## RH22 – DEAD-box ATP-dependent RNA helicase 22 in Arabidopsis thaliana

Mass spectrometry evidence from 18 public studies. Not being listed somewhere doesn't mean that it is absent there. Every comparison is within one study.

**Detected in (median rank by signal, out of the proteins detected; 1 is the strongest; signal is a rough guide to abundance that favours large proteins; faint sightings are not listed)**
* whole plant: no. 2700 of 7700 (2 studies, 1700 to 3600)
* shoot: no. 2300 of 5200 (2 studies, 1200 to 3500)
* seedling: no. 2500 of 5800 (7 studies, 2000 to 3400)
* cell suspension culture: no. 2800 of 4800 (1 study)
* leaf: no. 2800 of 4300 (1 study)

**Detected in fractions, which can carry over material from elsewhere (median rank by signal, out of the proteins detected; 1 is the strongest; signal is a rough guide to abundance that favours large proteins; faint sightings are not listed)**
* cell suspension culture, soluble fraction: no. 1200 of 6000 (1 study)

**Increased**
* seedlings of Arabidopsis thaliana Col-0 | clpc1 mutant vs wild type | 4.6× (n=3)
* seedlings of Arabidopsis thaliana Col-0 | gun1-101 clpc1 double mutant (20 days) vs wild type (11 days) | 2.5× (n=3)
* whole Arabidopsis thaliana plants | var1-1 mutant vs wild type, under cold stress at 12 °C | 2.4× (n=3)
* shoots of Arabidopsis thaliana seedlings | 48 h phosphate resupply vs continued phosphate starvation | 4.2× (n=4)

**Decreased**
* seedlings of Arabidopsis thaliana Col-0 | 150 mM NaCl for 2 days vs untreated, in Col-0 | 1.6× (n=3)
* Arabidopsis thaliana Col-0 plants | nitrogen starvation vs control with nitrogen | 4.7× (n=4)
* Arabidopsis thaliana plants | nitrogen starvation vs control with nitrogen, in atg5 knockout | 3.8× (n=4)

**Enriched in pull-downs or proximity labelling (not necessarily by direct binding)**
* anti-HA pull-downs from mitochondria purified from Arabidopsis thaliana | mtIF3-HA pull-down vs wild-type control pull-down | quantified only in mtIF3-HA (n=2)